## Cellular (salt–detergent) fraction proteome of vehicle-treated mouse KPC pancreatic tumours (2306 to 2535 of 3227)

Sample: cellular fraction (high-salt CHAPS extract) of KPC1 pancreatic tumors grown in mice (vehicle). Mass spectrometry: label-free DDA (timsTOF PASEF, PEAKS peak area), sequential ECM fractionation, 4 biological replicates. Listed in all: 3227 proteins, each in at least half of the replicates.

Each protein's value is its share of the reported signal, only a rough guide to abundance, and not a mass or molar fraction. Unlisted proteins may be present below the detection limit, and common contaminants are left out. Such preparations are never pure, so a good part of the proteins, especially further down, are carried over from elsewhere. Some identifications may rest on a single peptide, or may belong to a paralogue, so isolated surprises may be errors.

rank,gene name,name,share (ppm),seen in,known location
2306,Sorbs2,Sorbin and SH3 domain-containing protein 2,9.2,3/4,cytoplasm and perinuclear region
2307,Prpf3,U4/U6 small nuclear ribonucleoprotein Prp3,9.2,3/4,nucleus
2308,Ube2d3,Ubiquitin-conjugating enzyme E2 D3,9.1,4/4,cell membrane and endosome membrane
2309,Lsm6,U6 snRNA-associated Sm-like protein LSm6,9.1,3/4,cytoplasm and nucleus
2310,Flad1,FAD synthase,9.1,3/4,cytoplasm
2311,Acy3,N-acyl-aromatic-L-amino acid amidohydrolase (carboxylate-forming),9.1,4/4,apical cell membrane and cytoplasm
2312,Cadm1,Cell adhesion molecule 1,9.1,3/4,cell membrane and synaptic cell membrane
2313,Ddx20,Probable ATP-dependent RNA helicase DDX20,9.1,3/4,cytoplasm and nucleus
2314,Ptpra,Receptor-type tyrosine-protein phosphatase alpha,9.1,4/4,cell membrane and cell junction
2315,Kirrel1,Kin of IRRE-like protein 1,9,4/4,cell membrane
2316,Ndufb8,"NADH dehydrogenase [ubiquinone] 1 beta subcomplex subunit 8, mitochondrial",9,3/4,mitochondrion
2317,Supt6h,Transcription elongation factor SPT6,9,3/4,nucleus
2318,Elmo2,Engulfment and cell motility protein 2,8.9,4/4,cytoplasm and cytosol
2319,Itgb3,Integrin beta-3,8.9,4/4,cell membrane and cell projection
2320,Sult1c2,Sulfotransferase 1C2,8.9,4/4,cytoplasm and lysosome
2321,Wdr12,Ribosome biogenesis protein WDR12,8.9,3/4,nucleus and nucleolus
2322,Prkar2b,cAMP-dependent protein kinase type II-beta regulatory subunit,8.9,4/4,cytoplasm and cell membrane
2323,Abhd6,Monoacylglycerol lipase ABHD6,8.8,3/4,late endosome membrane and lysosome
2324,Nup133,Nuclear pore complex protein Nup133,8.8,3/4,nucleus and nuclear pore complex
2325,Casp7,Caspase-7,8.8,3/4,cytoplasm and cytosol
2326,Dnajc5,DnaJ homolog subfamily C member 5,8.8,4/4,cytoplasm and cytosol
2327,Larp1,La-related protein 1,8.8,4/4,cytoplasm and cytoplasmic granule
2328,Fam3c,Protein FAM3C,8.7,4/4,secreted and cytoplasmic vesicle
2329,Scin,Scinderin,8.7,4/4,cytoplasm and cytoskeleton
2330,Mpc2,Mitochondrial pyruvate carrier 2,8.7,3/4,mitochondrion
2331,Fkbp15,FK506-binding protein 15,8.7,4/4,cytoplasm and cell projection
2332,Get4,Golgi to ER traffic protein 4 homolog,8.7,4/4,cytoplasm and cytosol
2333,Msto1,Protein misato homolog 1,8.7,3/4,mitochondrion and cytoplasm
2334,Nxf1,Nuclear RNA export factor 1,8.7,3/4,nucleus and nucleoplasm
2335,Larp7,La-related protein 7,8.6,4/4,nucleus and nucleoplasm
2336,mt-Co3,Cytochrome c oxidase subunit 3,8.6,4/4,mitochondrion
2337,Igkv5-48,Immunoglobulin kappa variable 5-48,8.6,2/4,
2338,Ppp4c,Serine/threonine-protein phosphatase 4 catalytic subunit,8.6,3/4,cytoplasm and nucleus
2339,Acaca,Acetyl-CoA carboxylase 1,8.6,3/4,cytoplasm and cytosol
2340,Slc12a7,Solute carrier family 12 member 7,8.6,3/4,cell membrane
2341,Isg20,Interferon-stimulated gene 20 kDa protein,8.6,4/4,nucleus and nucleolus
2342,Gbp1,Guanylate-binding protein 1,8.6,3/4,cytoplasmic vesicle membrane and Golgi
2343,Ighv3-6,Ig heavy chain V region 3-6,8.5,3/4,
2344,Nudt3,Diphosphoinositol polyphosphate phosphohydrolase 1,8.5,4/4,cytoplasm and nucleus
2345,Eml3,Echinoderm microtubule-associated protein-like 3,8.5,3/4,cytoplasm and cytoskeleton
2346,Pnn,Pinin,8.5,4/4,nucleus and cell junction
2347,Brcc3,Lys-63-specific deubiquitinase BRCC36,8.5,4/4,nucleus and cytoplasm
2348,Snrpb2,U2 small nuclear ribonucleoprotein B'',8.5,3/4,nucleus
2349,Vac14,Protein VAC14 homolog,8.5,4/4,endosome membrane and microsome membrane
2350,Pycard,Apoptosis-associated speck-like protein containing a CARD,8.4,2/4,cytoplasm and inflammasome
2351,Gpc1,Glypican-1,8.4,4/4,cell membrane and endosome
2352,Ly6c1,Lymphocyte antigen 6C1,8.4,2/4,cell membrane
2353,Tor3a,Torsin-3A,8.4,2/4,cytoplasm and endoplasmic reticulum
2354,Pus7,Pseudouridylate synthase 7 homolog,8.4,4/4,nucleus
2355,Mt1,Metallothionein-1,8.4,3/4,
2356,Smchd1,Structural maintenance of chromosomes flexible hinge domain-containing protein 1,8.3,4/4,chromosome
2357,Arl6ip1,ADP-ribosylation factor-like protein 6-interacting protein 1,8.3,3/4,endomembrane system and endoplasmic reticulum
2358,Mcpt4,Mast cell protease 4,8.3,3/4,
2359,Tspan7,Tetraspanin-7,8.2,4/4,membrane
2360,Steap3,Metalloreductase STEAP3,8.2,2/4,endosome membrane
2361,Noc2l,Nucleolar complex protein 2 homolog,8.2,4/4,nucleus and nucleoplasm
2362,Stk38,Serine/threonine-protein kinase 38,8.2,3/4,nucleus and cytoplasm
2363,Bccip,BRCA2 and CDKN1A-interacting protein,8.2,4/4,nucleus and cytoplasm
2364,Utp6,U3 small nucleolar RNA-associated protein 6 homolog,8.2,3/4,nucleus and nucleolus
2365,Ogfr,Opioid growth factor receptor,8.2,3/4,cytoplasm and nucleus
2366,Csnk2b,Casein kinase II subunit beta,8.1,4/4,nucleus
2367,Exoc2,Exocyst complex component 2,8.1,3/4,midbody and midbody ring
2368,Mrpl12,Large ribosomal subunit protein bL12m,8.1,3/4,mitochondrion
2369,Mtatp8,ATP synthase F(0) complex subunit 8,8.1,2/4,mitochondrion
2370,Tpk1,Thiamine pyrophosphokinase 1,8.1,3/4,
2371,Kdelr1,ER lumen protein-retaining receptor 1,8.1,2/4,Golgi and cytoplasmic vesicle
2372,Npepl1,Probable aminopeptidase NPEPL1,8,3/4,
2373,Ap3m1,AP-3 complex subunit mu-1,8,4/4,Golgi and cytoplasmic vesicle membrane
2374,Spart,Spartin,8,3/4,cytoplasm and midbody
2375,Emc3,ER membrane protein complex subunit 3,8,4/4,endoplasmic reticulum
2376,Acp6,Lysophosphatidic acid phosphatase type 6,8,3/4,mitochondrion
2377,Zyx,Zyxin,7.9,3/4,cytoplasm and cytoskeleton
2378,Wdr43,WD repeat-containing protein 43,7.9,4/4,nucleus and nucleolus
2379,Nherf2,Na(+)/H(+) exchange regulatory cofactor NHE-RF2,7.9,3/4,endomembrane system and nucleus
2380,Ndufc2,NADH dehydrogenase [ubiquinone] 1 subunit C2,7.9,3/4,mitochondrion
2381,Ccdc22,Coiled-coil domain-containing protein 22,7.9,2/4,endosome and cytoplasm
2382,Dhrs7,Dehydrogenase/reductase SDR family member 7,7.9,3/4,endoplasmic reticulum
2383,Bclaf1,Bcl-2-associated transcription factor 1,7.9,4/4,cytoplasm and nucleus
2384,Sqstm1,Sequestosome-1,7.9,4/4,cytoplasmic vesicle and autophagosome
2385,Fkbp11,Peptidyl-prolyl cis-trans isomerase FKBP11,7.8,4/4,membrane
2386,Mbnl1,Muscleblind-like protein 1,7.8,3/4,nucleus and cytoplasm
2387,Sart1,U4/U6.U5 tri-snRNP-associated protein 1,7.8,4/4,nucleus
2388,Dcaf7,DDB1- and CUL4-associated factor 7,7.8,2/4,cytoplasm and nucleus
2389,Oplah,5-oxoprolinase,7.8,4/4,cytoplasm and cytosol
2390,Psmd10,26S proteasome non-ATPase regulatory subunit 10,7.8,3/4,cytoplasm and nucleus
2391,Mvd,Diphosphomevalonate decarboxylase,7.8,4/4,cytoplasm
2392,Retreg3,Reticulophagy regulator 3,7.8,4/4,endoplasmic reticulum
2393,Bop1,Ribosome biogenesis protein BOP1,7.8,3/4,nucleus and nucleolus
2394,Aup1,Lipid droplet-regulating VLDL assembly factor AUP1,7.7,4/4,endoplasmic reticulum and lipid droplet
2395,C4bpa,C4b-binding protein,7.7,4/4,secreted
2396,Dhrs7b,Dehydrogenase/reductase SDR family member 7B,7.7,3/4,endoplasmic reticulum
2397,Tmem30a,Cell cycle control protein 50A,7.7,4/4,membrane and cell membrane
2398,Qsox1,Sulfhydryl oxidase 1,7.7,4/4,Golgi and secreted
2399,Mrto4,mRNA turnover protein 4 homolog,7.7,3/4,nucleus and nucleolus
2400,Pigs,GPI-anchor transamidase component PIGS,7.6,3/4,endoplasmic reticulum
2401,Gatd3,"Glutamine amidotransferase-like class 1 domain-containing protein 3, mitochondrial",7.6,3/4,mitochondrion
2402,Ppp1r12a,Protein phosphatase 1 regulatory subunit 12A,7.6,3/4,cytoplasm and cytoskeleton
2403,Igbp1,Immunoglobulin-binding protein 1,7.6,4/4,cytoplasm
2404,Sf3b4,Splicing factor 3B subunit 4,7.6,3/4,nucleus
2405,Ube4b,Ubiquitin conjugation factor E4 B,7.6,3/4,cytoplasm and nucleus
2406,Pgs1,"CDP-diacylglycerol--glycerol-3-phosphate 3-phosphatidyltransferase, mitochondrial",7.5,2/4,mitochondrion
2407,Tmx4,Thioredoxin-related transmembrane protein 4,7.5,3/4,nucleus and endoplasmic reticulum
2408,Dsg2,Desmoglein-2,7.5,3/4,cell membrane and cell junction
2409,Ube2k,Ubiquitin-conjugating enzyme E2 K,7.5,4/4,cytoplasm
2410,Pdcd4,Programmed cell death protein 4,7.5,4/4,nucleus and cytoplasm
2411,Cbr2,Carbonyl reductase [NADPH] 2,7.4,3/4,mitochondrion
2412,Nmral1,NmrA-like family domain-containing protein 1,7.4,3/4,cytoplasm and perinuclear region
2413,Igfbp7,Insulin-like growth factor-binding protein 7,7.4,3/4,secreted
2414,Glrx,Glutaredoxin-1,7.4,3/4,cytoplasm
2415,Tamm41,"Phosphatidate cytidylyltransferase, mitochondrial",7.4,3/4,mitochondrion
2416,Nadk2,"NAD kinase 2, mitochondrial",7.4,4/4,mitochondrion
2417,Lancl2,LanC-like protein 2,7.4,3/4,nucleus and cytoplasm
2418,Gpt,Alanine aminotransferase 1,7.3,2/4,cytoplasm
2419,Nudt5,ADP-sugar pyrophosphatase,7.3,3/4,nucleus
2420,Pycr1,"Pyrroline-5-carboxylate reductase 1, mitochondrial",7.3,4/4,mitochondrion
2421,Apoo,MICOS complex subunit Mic26,7.3,4/4,mitochondrion and endoplasmic reticulum
2422,Chmp5,Charged multivesicular body protein 5,7.3,4/4,cytoplasm and cytosol
2423,Mettl26,Methyltransferase-like 26,7.3,3/4,
2424,Acy1,Aminoacylase-1,7.3,4/4,cytoplasm
2425,Golim4,Golgi integral membrane protein 4,7.3,4/4,Golgi and endosome membrane
2426,Misp,Mitotic interactor and substrate of PLK1,7.2,4/4,cell junction and focal adhesion
2427,Lancl1,Glutathione S-transferase LANCL1,7.2,3/4,cytoplasm and cell membrane
2428,Stab1,Stabilin-1,7.2,4/4,membrane
2429,Tollip,Toll-interacting protein,7.2,3/4,cytoplasm and endosome
2430,Plbd1,Phospholipase B-like 1,7.2,4/4,lysosome
2431,Rps6ka4,Ribosomal protein S6 kinase alpha-4,7.2,4/4,nucleus
2432,Coq9,"Ubiquinone biosynthesis protein COQ9, mitochondrial",7.2,3/4,mitochondrion
2433,Rbm28,RNA-binding protein 28,7.2,3/4,nucleus and nucleolus
2434,Trim16,Tripartite motif-containing protein 16,7.2,3/4,cytoplasm
2435,Emc7,Endoplasmic reticulum membrane protein complex subunit 7,7.2,4/4,endoplasmic reticulum
2436,Zbtb8os,Protein archease,7.2,3/4,
2437,Thoc2,THO complex subunit 2,7.2,2/4,nucleus and cytoplasm
2438,Plekho2,Pleckstrin homology domain-containing family O member 2,7.1,3/4,
2439,Gapvd1,GTPase-activating protein and VPS9 domain-containing protein 1,7.1,3/4,membrane and endosome
2440,Echdc2,"Enoyl-CoA hydratase domain-containing protein 2, mitochondrial",7.1,3/4,mitochondrion
2441,Strip1,Striatin-interacting protein 1,7.1,4/4,cytoplasm
2442,Kif2a,Kinesin-like protein KIF2A,7.1,3/4,cytoplasm and cytoskeleton
2443,Macrod1,ADP-ribose glycohydrolase MACROD1,7.1,3/4,nucleus
2444,Rbm15,RNA-binding protein 15,7.1,3/4,nucleus and nucleoplasm
2445,Tcerg1,Transcription elongation regulator 1,7.1,3/4,nucleus
2446,Dnajc3,DnaJ homolog subfamily C member 3,7,3/4,endoplasmic reticulum
2447,Psen1,Presenilin-1,7,4/4,endoplasmic reticulum and Golgi
2448,Hdac2,Histone deacetylase 2,7,4/4,nucleus and cytoplasm
2449,Diablo,Diablo IAP-binding mitochondrial protein,7,4/4,mitochondrion and cytoplasm
2450,Tbl3,Transducin beta-like protein 3,7,3/4,nucleus and nucleolus
2451,S100a1,Protein S100-A1,7,2/4,cytoplasm and sarcoplasmic reticulum
2452,Necap2,Adaptin ear-binding coat-associated protein 2,6.9,4/4,cytoplasmic vesicle and clathrin-coated vesicle membrane
2453,Acta1,"Actin, alpha skeletal muscle",6.9,3/4,cytoplasm and cytoskeleton
2454,Atp6v0a1,V-type proton ATPase 116 kDa subunit a 1,6.9,4/4,cytoplasmic vesicle and clathrin-coated vesicle membrane
2455,Prkag1,5'-AMP-activated protein kinase subunit gamma-1,6.9,3/4,
2456,Wipi2,WD repeat domain phosphoinositide-interacting protein 2,6.9,4/4,preautophagosomal structure membrane
2457,Sh3glb2,Endophilin-B2,6.9,3/4,cytoplasm
2458,Hdgfl2,Hepatoma-derived growth factor-related protein 2,6.9,3/4,cytoplasm and nucleus
2459,Nop10,H/ACA ribonucleoprotein complex subunit 3,6.9,4/4,nucleus and nucleolus
2460,Dclk1,Serine/threonine-protein kinase DCLK1,6.8,2/4,
2461,Synpo,Synaptopodin,6.8,3/4,cytoplasm and cytoskeleton
2462,C8a,Complement component C8 alpha chain,6.8,4/4,secreted and target cell membrane
2463,Ahcyl1,S-adenosylhomocysteine hydrolase-like protein 1,6.8,2/4,endoplasmic reticulum and cytoplasm
2464,Mtpap,"Poly(A) RNA polymerase, mitochondrial",6.8,3/4,cytoplasm and mitochondrion
2465,Agfg1,Arf-GAP domain and FG repeat-containing protein 1,6.8,3/4,nucleus and cytoplasmic vesicle
2466,Cers2,Ceramide synthase 2,6.8,4/4,endoplasmic reticulum
2467,Rbm12,RNA-binding protein 12,6.8,3/4,nucleus
2468,Exoc7,Exocyst complex component 7,6.7,3/4,cytoplasm and cytosol
2469,Exosc9,Exosome complex component RRP45,6.7,4/4,cytoplasm and nucleus
2470,Muc1,Mucin-1,6.7,3/4,apical cell membrane and cell membrane
2471,C9,Complement component C9,6.7,4/4,secreted and target cell membrane
2472,Utp15,U3 small nucleolar RNA-associated protein 15 homolog,6.6,3/4,nucleus and nucleolus
2473,Ano1,Anoctamin-1,6.6,2/4,apical cell membrane and presynapse
2474,Cdk2,Cyclin-dependent kinase 2,6.6,3/4,cytoplasm and cytoskeleton
2475,Frmd8,FERM domain-containing protein 8,6.6,4/4,cytoplasm and cytosol
2476,Sltm,SAFB-like transcription modulator,6.6,4/4,nucleus
2477,Tep1,Telomerase protein component 1,6.6,3/4,nucleus and chromosome
2478,Hmox1,Heme oxygenase 1,6.6,3/4,endoplasmic reticulum
2479,Cybc1,Cytochrome b-245 chaperone 1,6.6,4/4,endoplasmic reticulum
2480,Ctnnbl1,Beta-catenin-like protein 1,6.5,3/4,nucleus
2481,Homer3,Homer protein homolog 3,6.5,4/4,cytoplasm and postsynaptic density
2482,Trappc12,Trafficking protein particle complex subunit 12,6.5,4/4,endoplasmic reticulum and nucleus
2483,Grcc10,Protein C10,6.5,3/4,cytoplasm
2484,Srrm1,Serine/arginine repetitive matrix protein 1,6.5,3/4,nucleus
2485,Cnpy4,Protein canopy homolog 4,6.5,4/4,secreted
2486,Sarnp,SAP domain-containing ribonucleoprotein,6.5,2/4,nucleus
2487,Pelp1,"Proline-, glutamic acid- and leucine-rich protein 1",6.5,4/4,nucleus and nucleolus
2488,Cog7,Conserved oligomeric Golgi complex subunit 7,6.5,4/4,Golgi
2489,Cnpy3,Protein canopy homolog 3,6.4,3/4,endoplasmic reticulum
2490,Elovl5,Very long chain fatty acid elongase 5,6.4,3/4,endoplasmic reticulum and cell projection
2491,Cmpk2,"UMP-CMP kinase 2, mitochondrial",6.4,2/4,mitochondrion
2492,Ssh3,Protein phosphatase Slingshot homolog 3,6.4,3/4,cytoplasm and cytoskeleton
2493,Mbd2,Methyl-CpG-binding domain protein 2,6.4,3/4,nucleus and chromosome
2494,Ncaph,Condensin complex subunit 2,6.4,4/4,nucleus and cytoplasm
2495,Hsdl2,Hydroxysteroid dehydrogenase-like protein 2,6.3,3/4,peroxisome and mitochondrion
2496,Sap30bp,SAP30-binding protein,6.3,4/4,nucleus
2497,Arih1,E3 ubiquitin-protein ligase ARIH1,6.3,3/4,cytoplasm and nucleus
2498,Wdr11,WD repeat-containing protein 11,6.3,3/4,cytoplasm and cytoskeleton
2499,Psmg4,Proteasome assembly chaperone 4,6.3,4/4,
2500,Abi3,ABI gene family member 3,6.3,3/4,cytoplasm
2501,Akap8,A-kinase anchor protein 8,6.3,3/4,nucleus and nucleolus
2502,Bmp1,Bone morphogenetic protein 1,6.3,3/4,Golgi and secreted
2503,Lrrc8c,Volume-regulated anion channel subunit LRRC8C,6.3,4/4,cell membrane and endoplasmic reticulum
2504,C5ar1,C5a anaphylatoxin chemotactic receptor 1,6.3,3/4,cell membrane and cytoplasmic vesicle
2505,Clpb,Mitochondrial disaggregase,6.3,3/4,mitochondrion
2506,Casp1,Caspase-1,6.2,3/4,cytoplasm and cell membrane
2507,Cdkn1b,Cyclin-dependent kinase inhibitor 1B,6.2,4/4,nucleus and cytoplasm
2508,Scyl2,SCY1-like protein 2,6.2,2/4,cytoplasmic vesicle and clathrin-coated vesicle
2509,Dctn5,Dynactin subunit 5,6.2,2/4,cytoplasm and cytoskeleton
2510,Stk24,Serine/threonine-protein kinase 24,6.1,3/4,cytoplasm and nucleus
2511,Aspscr1,Tether containing UBX domain for GLUT4,6.1,3/4,endomembrane system and endoplasmic reticulum
2512,Nrp1,Neuropilin-1,6.1,2/4,mitochondrion and cell membrane
2513,Prkab1,5'-AMP-activated protein kinase subunit beta-1,6.1,2/4,
2514,Adh7,All-trans-retinol dehydrogenase [NAD(+)] ADH7,6.1,3/4,cytoplasm
2515,Ndufa11,NADH dehydrogenase [ubiquinone] 1 alpha subcomplex subunit 11,6.1,3/4,mitochondrion
2516,Tyms,Thymidylate synthase,6.1,3/4,nucleus and cytoplasm
2517,Tbcc,Tubulin-specific chaperone C,6.1,3/4,cytoplasm
2518,Fen1,Flap endonuclease 1,6,4/4,nucleus and nucleolus
2519,Cyb5b,Cytochrome b5 type B,6,4/4,mitochondrion
2520,Ggcx,Vitamin K-dependent gamma-carboxylase,6,3/4,endoplasmic reticulum
2521,Fcer1g,High affinity immunoglobulin epsilon receptor subunit gamma,6,4/4,cell membrane
2522,Ndrg2,Protein NDRG2,6,2/4,cytoplasm and perinuclear region
2523,Ppp1r9b,Neurabin-2,6,4/4,cytoplasm and cytoskeleton
2524,Bst2,Bone marrow stromal antigen 2,6,3/4,Golgi and cell membrane
2525,Stra6,Receptor for retinol uptake STRA6,6,2/4,cell membrane
2526,Cldn6,Claudin-6,6,4/4,cell junction and tight junction
2527,Gabpa,GA-binding protein alpha chain,5.9,3/4,nucleus
2528,Dhx36,ATP-dependent DNA/RNA helicase DHX36,5.9,3/4,nucleus and cytoplasm
2529,Tppp3,Tubulin polymerization-promoting protein family member 3,5.9,3/4,cytoplasm and cytoskeleton
2530,Cryzl2,Quinone oxidoreductase-like protein 2,5.9,2/4,
2531,Vps45,Vacuolar protein sorting-associated protein 45,5.8,2/4,Golgi and endosome membrane
2532,Erbin,Erbin,5.8,2/4,cell junction and hemidesmosome
2533,Washc5,WASH complex subunit 5,5.8,3/4,cytoplasm and cytosol
2534,Abhd11,sn-1-specific diacylglycerol lipase ABHD11,5.8,2/4,mitochondrion
2535,Ppp2r5e,Serine/threonine-protein phosphatase 2A 56 kDa regulatory subunit epsilon isoform,5.8,3/4,cytoplasm